Inhibitor of growth protein 4 (Ing4), Mus musculus

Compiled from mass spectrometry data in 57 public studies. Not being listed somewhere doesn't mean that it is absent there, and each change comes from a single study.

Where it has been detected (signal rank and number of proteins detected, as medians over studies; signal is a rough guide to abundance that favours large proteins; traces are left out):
- CGR8 cells [no. 1700 of 6000 (1 study)]
- hematopoietic progenitor cells [no. 2400 of 6600 (1 study)]
- T cells [no. 2400 of 6100 (1 study)]
- neural progenitor cells [no. 2600 of 6300 (1 study)]
- retina [no. 3000 of 7700 (1 study)]
- Hepa 1-6 cells [no. 2500 of 4500 (1 study)]
- naive CD4+ T cells [no. 2600 of 3800 (1 study)]
- microglia [no. 3500 of 7000 (3 studies, 3200 to 4000)]
- retinal progenitor cells [no. 2900 of 4700 (1 study)]
- intestinal crypts [no. 2800 of 4100 (1 study)]
- fibroblasts [no. 3000 of 4800 (1 study)]
- CD4+ T cells [no. 3800 of 7200 (4 studies, 3400 to 3900)]
- spermatogonia [no. 3800 of 7300 (1 study)]
- spleen [no. 3900 of 7600 (2 studies, 3600 to 4200)]
- cerebral cortex [no. 3200 of 4800 (2 studies, 1900 to 4500)]
- MH22a cells [no. 3700 of 6300 (1 study)]
- cortical neurons [no. 3500 of 5500 (3 studies, 3500 to 5500)]
- pluripotent stem cells [no. 4000 of 7000 (1 study)]
- round spermatids [no. 4000 of 7000 (1 study)]
- posterior presomitic mesoderm [no. 4200 of 7400 (1 study)]
- testis [no. 4500 of 8600 (3 studies, 2400 to 4800)]
- somites [no. 4200 of 7500 (1 study)]
- CD8+ T cells [no. 4200 of 7100 (3 studies, 2500 to 4200)]
- anterior presomitic mesoderm [no. 4400 of 7500 (1 study)]
- embryonic stem cells [no. 4000 of 5900 (8 studies, middle half 3300 to 4700)]
- lymph node T cells [no. 4300 of 7000 (1 study)]
- spermatocytes [no. 4400 of 7000 (1 study)]
- blood progenitor cells [no. 4900 of 8300 (1 study)]
- Th2 cells [no. 4600 of 7100 (1 study)]
- thymus [no. 5200 of 8000 (1 study)]
- brain [no. 6200 of 11000 (1 study)]
- embryonic fibroblasts [no. 5700 of 9000 (1 study)]
- ovary [no. 5400 of 7900 (1 study)]
- liver [no. 6600 of 11000 (1 study)]

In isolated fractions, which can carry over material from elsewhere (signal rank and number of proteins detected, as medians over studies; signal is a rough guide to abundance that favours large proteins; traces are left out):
- embryonic stem cells, nucleus [no. 1400 of 6700 (1 study)]

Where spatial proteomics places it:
- nuclear chromatin [E14TG2a cells]
- chromatin [E14TG2a cells]

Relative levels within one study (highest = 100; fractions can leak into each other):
- microglia 100, BV-2 cells 2
- fractions of neural stem cells: nucleus 100, cytosol 35, whole 33

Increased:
- anti-CD40 + IL-4 (40 h) vs naive [B cells purified from lymph nodes of adult C57BL/6 mice]: quantified only in CD40 + IL-4 (n=3)
- 6-AN/Cys@ZIF-8 (24 h) vs untreated [mouse Hepa1-6 hepatoma cells]: 1.7-fold (n=4)
- tirapazamine-resistant subline (kept in 5 µM tirapazamine) vs parental line [mouse MH22a hepatoma cells]: 1.7-fold (n=3)

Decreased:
- TLR9 ligand added vs none, in wild-type B cells stimulated with anti-IgM and anti-CD40 [splenic CD23+ B cells from mice, purified and stimulated in vitro]: 1.5-fold (n=4)
- TLR9 ligand added vs none, in Rock1 knockout B cells stimulated with anti-IgM and anti-CD40 [splenic CD23+ B cells from mice, purified and stimulated in vitro]: 1.6-fold (n=4)
- CD3/CD28 activation for 48 h vs non-stimulated, empty vector [primary CD4+ T cells from mice transduced with an empty vector]: 1.6-fold (n=4)
- DSS colitis day 80 vs healthy [decellularized extracellular matrix of colon from mice]: 2.4-fold (n=5)
- 48 h of epiblast-like cell induction vs untreated [mouse embryonic stem cells (E14TG2a) differentiated towards epiblast-like cells]: 2.3-fold (n=4)
- LPS (24 h) vs untreated, in wild type cells [immortalized adult-derived mouse microglial (IMG) cells]: 1.6-fold (n=3)
- LPS (24 h) vs untreated, in Kdm5b knockout cells [immortalized adult-derived mouse microglial (IMG) cells]: 1.9-fold (n=3)
- round spermatids vs late diplotene spermatocytes [sorted male germ cells from mouse testis]: 2.3-fold (n=3)

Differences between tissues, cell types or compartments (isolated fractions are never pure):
- nucleus vs whole cell input [mouse neural stem cells]: 2.9-fold higher (n=4)
- nucleus vs cytosol [mouse neural stem cells]: 2.6-fold higher (n=4)

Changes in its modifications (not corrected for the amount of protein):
- S150 phosphorylation (Q8C0D7): MEK inhibitor vs DMSO [mouse Ba/F3 pro-B cells expressing JAK2 V617F]: 1.5-fold higher (n=4)